V-type proton ATPase subunit G (ATP6V1G1), Sus scrofa [A0A287B7T5]

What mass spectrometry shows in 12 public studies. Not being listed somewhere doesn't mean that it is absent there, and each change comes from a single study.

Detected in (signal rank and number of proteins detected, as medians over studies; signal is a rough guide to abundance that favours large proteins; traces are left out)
• cerebral cortex — rank 910 of 4600 (1 study)
• caudate nucleus — rank 990 of 5100 (1 study)
• pancreas — rank 1200 of 6900 (1 study)
• ileum — rank 1000 of 3300 (1 study)
• peripheral blood mononuclear cells — rank 1300 of 2800 (1 study)
• airway leukocytes — rank 1300 of 2400 (1 study)
• lung — rank 1700 of 4200 (2 studies, 1500 to 2000)
• proximal colon — rank 1800 of 3500 (1 study)
• lung lower lobe — rank 1800 of 3200 (1 study)
• lung upper lobe — rank 1800 of 2900 (1 study)
• duodenum — rank 2100 of 3500 (1 study)
• pancreatic ductal organoids — rank 3200 of 8300 (1 study)
• jejunum — rank 2200 of 3500 (1 study)
• pituitary gland — rank 3000 of 6400 (1 study)
• longissimus dorsi muscle — rank 3200 of 5100 (1 study)
• left ventricle — rank 3300 of 5000 (1 study)
• left atrium — rank 3400 of 5200 (1 study)
• right ventricle — rank 3500 of 5000 (1 study)

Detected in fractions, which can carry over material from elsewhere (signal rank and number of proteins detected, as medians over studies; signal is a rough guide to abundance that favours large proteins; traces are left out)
• seminal plasma, extracellular vesicles — rank 420 of 1700 (1 study)